Title: Pseudomonas aeruginosa PA2419 (Probable hydrolase) [Q9I162]

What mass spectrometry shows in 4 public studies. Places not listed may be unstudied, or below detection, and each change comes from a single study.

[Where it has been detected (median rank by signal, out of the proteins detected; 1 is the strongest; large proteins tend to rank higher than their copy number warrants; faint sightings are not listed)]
  cultured cells | rank 1400 of 2500 (4 studies, 1200 to 2700)

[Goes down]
  Pseudomonas aeruginosa cultured in LB medium to early stationary phase; oxaborole-resistant mutant 5 vs wild type: 1.8× (n=4)
  Pseudomonas aeruginosa cultured in LB medium to early stationary phase; oxaborole-resistant mutant 11 vs wild type: 1.5× (n=4)